# BCL7B, B-cell CLL/lymphoma 7 protein family member B, Homo sapiens

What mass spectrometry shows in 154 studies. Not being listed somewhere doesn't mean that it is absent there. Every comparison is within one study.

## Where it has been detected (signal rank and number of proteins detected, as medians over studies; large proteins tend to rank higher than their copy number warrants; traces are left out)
medulloblastoma  rank 230 of 7200 (1 study)
iPSC-derived dopaminergic neurons  rank 2300 of 8800 (1 study)
BE(2)-C cells  rank 2100 of 7400 (1 study)
HMC3 cells  rank 2300 of 8100 (2 studies, 2100 to 2600)
LP-1 cells  rank 2400 of 8100 (1 study)
NCI-H660 cells  rank 2900 of 9500 (1 study)
induced neurons  rank 2700 of 7600 (1 study)
OPM-2 cells  rank 2900 of 8100 (1 study)
2-cell embryo  rank 2500 of 6100 (1 study)
MEL202 R625G-DEG cells  rank 3000 of 7900 (1 study)
SH-SY5Y cells  rank 3000 of 7500 (5 studies, 1400 to 6300)
cultured breast cell line  rank 2900 of 6900 (1 study)
SW1463 cells  rank 3300 of 8600 (1 study)
SeAx cells  rank 2100 of 3500 (1 study)
MIA PaCa-2 cells  rank 3400 of 8600 (1 study)
HEK293 cells  rank 3300 of 7700 (7 studies, 1800 to 6100)
HEK293T cells  rank 3200 of 7500 (8 studies, middle half 2100 to 5000)
HUVEC  rank 3300 of 7900 (2 studies, 2600 to 4100)
MM.1S cells  rank 3100 of 6900 (2 studies, 2900 to 3300)
MDA-MB-231 cells  rank 2800 of 5500 (6 studies, 1100 to 5900)
K029A cells  rank 3100 of 6300 (1 study)
colon organoids  rank 3200 of 6800 (1 study)
CD4+ T cells  rank 3500 of 7700 (2 studies, 3100 to 3900)
HaCaT cells (Homo sapiens with Human alphaherpesvirus 1)  rank 3100 of 5800 (1 study)
SW480 cells  rank 3400 of 6900 (3 studies, 2600 to 4100)
iPSC-derived macrophages  rank 3900 of 9100 (1 study)
lymphoma cell lines  rank 3900 of 9100 (1 study)
U1 cells (Homo sapiens with Human immunodeficiency virus 1)  rank 3400 of 6400 (1 study)
LNCaP cells  rank 4000 of 8800 (1 study)
SK-MEL-2 cells  rank 3400 of 6600 (1 study)
ovarian carcinoma  rank 2800 of 4400 (1 study)
colorectal cancer organoids  rank 3300 of 6200 (1 study)
induced pluripotent stem cells  rank 3800 of 7800 (5 studies, 2600 to 4800)
K562 cells  rank 3600 of 7300 (5 studies, 1500 to 5300)
HT-29 cells  rank 4200 of 9400 (2 studies, 2700 to 5700)
OVCAR-3 cells  rank 4000 of 8700 (2 studies, 3800 to 4300)
HepG2 cells  rank 4000 of 8200 (3 studies, 3600 to 5500)
trophectoderm-like cells  rank 4100 of 8600 (1 study)
Huh7 cells  rank 3900 of 7800 (4 studies, 3000 to 5900)
U2OS cells  rank 3900 of 7800 (4 studies, 3200 to 4700)
HL-60 cells  rank 3500 of 5900 (1 study)
Hs 578T cells  rank 3500 of 5800 (1 study)
Merkel cell carcinoma xenograft tumor (Homo sapiens with Mus musculus)  rank 4800 of 11000 (1 study)
DLD-1 cells  rank 4500 of 9300 (2 studies, 3400 to 5600)
Kasumi-1 cells  rank 3100 of 4500 (1 study)
PC-3 cells  rank 4300 of 8300 (2 studies, 3900 to 4700)
THP-1 cells  rank 3700 of 6100 (4 studies, 1700 to 4500)
A375 cells  rank 4300 of 8000 (4 studies, 3100 to 5800)
KM12SM cells  rank 3900 of 6700 (1 study)
KBM-7 cells  rank 4200 of 7500 (1 study)
U937 cells  rank 4000 of 6800 (2 studies, 3400 to 4600)
skin organoid epidermis  rank 4100 of 7100 (1 study)
Huh7 cells (Homo sapiens with SARS coronavirus)  rank 4000 of 6500 (1 study)
HPAC cells  rank 4000 of 6100 (1 study)
MCF7 cells  rank 4600 of 8100 (4 studies, 4400 to 4800)
U-87 MG cells  rank 4400 of 7400 (1 study)
RKO cells  rank 4400 of 7400 (1 study)
SW620 cells  rank 4200 of 6800 (3 studies, 1900 to 4800)
fibroblasts (Homo sapiens with Human betaherpesvirus 5)  rank 4300 of 6900 (1 study)
peripheral blood mononuclear cells  rank 4100 of 6300 (1 study)
A549 cells  rank 4500 of 7300 (7 studies, 3200 to 5500)
HaCaT cells  rank 4800 of 8400 (3 studies, 3000 to 5300)
EBC-1 cells  rank 4400 of 7100 (1 study)
HFFF-TERT fibroblasts (Homo sapiens with Human betaherpesvirus 5)  rank 4600 of 7800 (1 study)
NALM-6 cells  rank 4800 of 8100 (1 study)
LM2 cells  rank 4500 of 7400 (1 study)
HCT116 cells  rank 4900 of 8300 (3 studies, 4300 to 7500)
A2780 cells  rank 4600 of 7300 (1 study)
SU.86.86 cells  rank 4900 of 7900 (1 study)
colorectal tumor  rank 5500 of 10000 (1 study)
embryonic stem cells  rank 4600 of 6900 (1 study)
NCI-H929 cells  rank 5100 of 8500 (1 study)
CD8+ CAR-T cells  rank 4500 of 6400 (1 study)
AsPC-1 cells  rank 4600 of 6700 (1 study)
iPSC-derived cardiomyocytes  rank 5200 of 8500 (2 studies, 3400 to 6900)
T-ALL cells  rank 4900 of 7500 (1 study)
PANC-1 cells  rank 5200 of 8200 (2 studies, 5100 to 5300)
BT-20 cells  rank 5200 of 8100 (1 study)
JJN-3 cells  rank 5500 of 8400 (1 study)
MDA-MB-468 cells  rank 5900 of 8800 (2 studies, 4400 to 7300)
mammary xenograft tumor (Homo sapiens with Mus musculus)  rank 5700 of 8100 (1 study)
SNU-C5 cells (Homo sapiens with Escherichia coli)  rank 6200 of 9100 (1 study)
lentoid bodies  rank 6000 of 8700 (1 study)
prostate cancer cells  rank 6700 of 9600 (1 study)
1321N1 cells  rank 7200 of 11000 (1 study)

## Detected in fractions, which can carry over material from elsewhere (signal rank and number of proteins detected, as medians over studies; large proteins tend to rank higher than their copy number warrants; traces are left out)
MDA-MB-231 cells, nucleus  rank 1300 of 4600 (1 study)

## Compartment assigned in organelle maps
nucleus  NCI-H1975 cells, HEK293 cells
nucleosol  HCC827 cells, MCF7 cells
chromatin  A549 cells

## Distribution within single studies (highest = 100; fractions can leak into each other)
bone cancer cell lines 100, central nervous system cancer cell lines 81, esophagus cancer cell lines 77, haematopoietic and lymphoid cancer cell lines 76, down to thyroid cancer cells 13
PH5CH hepatocytes 100, SNU-182 cells 73, Hep3B cells 72, HuH-6 cells 69, down to PLC/PRF/5 cells 9
PH5CH cells 100, PH5CH-LTm cells 88, SNU-182 cells 73, Hep3B cells 72, down to PLC/PRF/5 cells 9
fractions of neural stem cells: nucleus 100, whole 26, cytosol 11
MOLM-16 cells 100, NOMO-1 cells 83, K562 cells 43

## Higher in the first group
human A375 melanoma cells; gemcitabine (20 nM, 24 h) vs untreated: 3.2x (n=3)
primary human brain astrocytes cultured from healthy cortical tissue; SARS-CoV-2 infection vs mock: 1.5x (n=3)
primary human brain astrocytes cultured from healthy cortical tissue; HIV-1 and SARS-CoV-2 co-infection vs mock: 1.7x (n=3)
cultured human cells; Toxoplasma gondii infection vs uninfected: 1.5x (n=6)
human HEK293T cells; cPDS vs untreated: 1.8x (n=5)
human HT-1080 fibrosarcoma cells; RSL3 vs vehicle (DMSO): 1.4x (n=3)
human induced pluripotent stem cells 201B7 vs human dermal fibroblasts HDF1388 in culture; iPSC 201B7 vs parental dermal fibroblasts: 2.2x (n=3)
human NB1 neuroblastoma cells; ALKAL2 (24 h) vs untreated: 1.3x (n=2)
human PaTu-8902 pancreatic cancer cells; 5 uM brequinar (7 days) vs DMSO: 1.4x (n=3)
human U251 glioblastoma cells under continuous temozolomide treatment; temozolomide for 21 days vs untreated: 1.8x (n=5)

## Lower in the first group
human A549 lung adenocarcinoma cells; dexamethasone (1 µM, 48 h) vs untreated: 1.7x (n=4)
10-week cortical organoids differentiated from human induced pluripotent stem cells vs human induced pluripotent stem cells (UCLiOO017-A-1 line); cortical organoids (IDMA medium) vs undifferentiated iPSCs: quantified only in iPSC (n=3)
cultured human cells (FamC set); Torin vs DMSO: 1.5x (n=4)
human HEK293T cells; chronic heat stress 39 °C for 4 days vs 37 °C, Hsp90β knockout: 6.6x (n=3)
proliferative early-passage human IMR90 lung fibroblasts; serum starvation (0.01% FBS, 1 day) vs complete medium: 1.9x (n=3)
H9 human embryonic stem cells differentiating into induced neurons by NGN2 induction; day 2 vs day 0 of neuronal differentiation: 1.4x (n=2)
H9 human embryonic stem cells differentiating into induced neurons by NGN2 induction; day 4 vs day 0 of neuronal differentiation: 1.8x (n=2)
H9 human embryonic stem cells differentiating into induced neurons by NGN2 induction; day 6 vs day 0 of neuronal differentiation: 1.5x (n=2)
H9 human embryonic stem cells differentiating into induced neurons by NGN2 induction; day 8 vs day 0 of neuronal differentiation: 1.7x (n=2); this study has 2 more such comparisons
human Ff-I01 iPSCs differentiated into hepatocyte-like cells in 2D culture; day 21 of differentiation vs day 0 iPSCs: 2.3x (n=3)
human LNCaP cells; compound T (48 h) vs DMSO: 1.6x (n=3)
human MDA-MB-231 breast cancer cells; palbociclib (7 days) vs DMSO, in serum-containing medium: 1.8x (n=2)
human MDA-MB-231 breast cancer cells; palbociclib (7 days) vs DMSO, serum-free medium for the last 24 h: 1.6x (n=3)
human MDA-MB-231 breast cancer cells; WEHI-092 (6 h) vs DMSO: 1.6x (n=5)
human MHH-ES-1 Ewing sarcoma cells with doxycycline-inducible EWSR1-FLI1 shRNA; doxycycline-induced EWSR1-FLI1 knockdown vs untreated: 1.7x (n=3)
human MM1.S multiple myeloma cells; dexamethasone plus spironolactone 10 µM vs solvent control: 1.8x (n=4)
human MM1.S multiple myeloma cells; dexamethasone plus spironolactone 10 µM vs dexamethasone alone: 1.5x (n=4)
in vitro polarized macrophages derived from blood monocytes of healthy donors; M1 polarization (LPS + IFN-gamma) vs M2 polarization (IL-4 + IL-13): quantified only in M2 macrophages (n=3)
human NB1 neuroblastoma cells; ALKAL2 with lorlatinib vs ALKAL2 alone, 24 h: 1.6x (n=2)
human NCI-H1944 lung adenocarcinoma cells; IFN-γ (24 h) vs no IFN-γ, both with PTP4A1 siRNA: 1.3x (n=3)
human NCI-H1944 lung adenocarcinoma cells; IFN-γ (48 h) vs no IFN-γ, both with PTP4A1 siRNA: 1.6x (n=3)
human ReNcell neural stem cells differentiated into neurons; day 8 vs day 0 of neuronal induction, 2D culture: 1.6x (n=2)
human ReNcell neural stem cells differentiated into neurons; day 18 vs day 0 of neuronal induction, 2D culture: 2.3x (n=2)
human ReNcell neural stem cells differentiated into neurons; day 3 vs day 0 of neuronal induction, 3D culture: 1.5x (n=2)
human ReNcell neural stem cells differentiated into neurons; day 8 vs day 0 of neuronal induction, 3D culture: 1.8x (n=2)
human ReNcell neural stem cells differentiated into neurons; day 18 vs day 0 of neuronal induction, 3D culture: 2.2x (n=2)
in vitro differentiated human SGBS adipocytes; 10 µM TBBPA vs DMSO (8 days): 2.6x (n=4)
in vitro differentiated human SGBS adipocytes; 10 µM TCBPS vs DMSO (8 days): 2.6x (n=4)
human THP-1 cells; Semliki Forest virus infection vs mock: 1.6x (n=4)
human WI-38 fibroblast cells; aging vs control: 2x

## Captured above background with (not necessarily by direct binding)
BioID streptavidin pull-downs of BirA*-GR from human Flp-In T-REx 293 cells vs streptavidin pull-downs of BirA* control from human Flp-In T-REx 293 cells; BirA*-GR pull-down vs BirA* alone, both with dexamethasone: quantified only in GR Dex (n=2)
anti-ARID1A co-immunoprecipitations from human HBLAK urothelial cells; ARID1A antibody pull-down vs IgG control: quantified only in ARID1A IP (n=3)
nuclear extracts of human embryonic stem cell-derived retinal pigmented epithelium (hES-RPE) cells; BRG1 immunoprecipitation vs IgG control: quantified only in BRG1 IP (n=3)
co-immunoprecipitations from nuclear fractions of human NCI-H660 cells; anti-BAF155 pull-down vs rabbit IgG control: quantified only in BAF155 H660 (n=3)
streptavidin pull-downs from patient-derived glioblastoma culture U3047MG; endocytosed biotinylated capture vs control capture, hypoxia: quantified only in Endocytosed hypoxia (n=3)
anti-ARID1A co-immunoprecipitations from human UROtsa urothelial cells; ARID1A antibody pull-down vs IgG control: quantified only in ARID1A IP (n=3)

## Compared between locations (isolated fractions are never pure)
Homo sapiens; HepG2 cells vs PH5CH hepatocytes: 1.6x lower (n=3)
Homo sapiens; HLE cells vs PH5CH hepatocytes: 3.7x lower (n=3)
human neural stem cells; nucleus vs whole cell input: 3.8x higher (n=4)
human neural stem cells; nucleus vs cytosol: 9x higher (n=4)

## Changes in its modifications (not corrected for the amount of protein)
S112 phosphorylation (Q9BQE9): human foreskin fibroblast HFF-1 cells; monkeypox virus infection (24 h) vs mock: 2.7x lower (n=5)
S114 phosphorylation (Q9BQE9): human OVCAR5 ovarian cancer cells; cisplatin for 24 h vs untreated, V5-CT45 cells: 8.2x higher (n=4)
S122 phosphorylation (Q9BQE9): human 5637 bladder cancer cells; hypoxia and glucose deprivation vs normoxia and glucose-replete: 2.6x lower (n=3)
S122 phosphorylation (Q9BQE9): human foreskin fibroblast HFF-1 cells; monkeypox virus infection (24 h) vs mock: 2.7x lower (n=5)
S122 phosphorylation (Q9BQE9): human Jurkat T cells; activation for 6 h vs unstimulated: 2.3x higher (n=3)
S122 phosphorylation (Q9BQE9): human Jurkat T cells; activation for 18 h vs unstimulated: 2.5x higher (n=3)
S134 phosphorylation (Q9BQE9): human pluripotent stem cells differentiating into cerebral organoids; 4 days vs 0 min of differentiation: 1.5x higher (n=4)
S148 phosphorylation (Q9BQE9): human OVCAR5 ovarian cancer cells; cisplatin for 24 h vs untreated, V5-CT45 cells: 1.6x higher (n=4)